**TMN biocide exposure versus mock treatment in Escherichia coli Ec478 biofilms**

Biofilms of Escherichia coli isolate Ec478 were grown at 20 °C and exposed for 24 h either to TMN at its minimal inhibitory concentration or to a mock treatment. TMN is a cationic alkyl-triamine disinfectant used in food-processing hygiene and acts on bacterial membranes. Whole cells were harvested from the biofilms.

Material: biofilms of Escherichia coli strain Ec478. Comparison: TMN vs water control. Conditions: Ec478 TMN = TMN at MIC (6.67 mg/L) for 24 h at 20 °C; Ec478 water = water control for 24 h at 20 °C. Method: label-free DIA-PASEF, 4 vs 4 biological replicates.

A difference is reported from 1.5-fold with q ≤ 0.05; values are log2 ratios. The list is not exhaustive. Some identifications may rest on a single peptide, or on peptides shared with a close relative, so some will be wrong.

Of 2258 proteins tested, 2 were higher and none lower in “Ec478 TMN” than in “Ec478 water”.

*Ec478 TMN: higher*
Uncharacterized protein YgaC (ygaC): +2.0; Citrate lyase subunit beta (citE): +1.5.

Two proteins pass the threshold, both rising: the uncharacterized protein YgaC and citrate lyase subunit CitE. Both proteins also rise with TMN in other isolates of this study.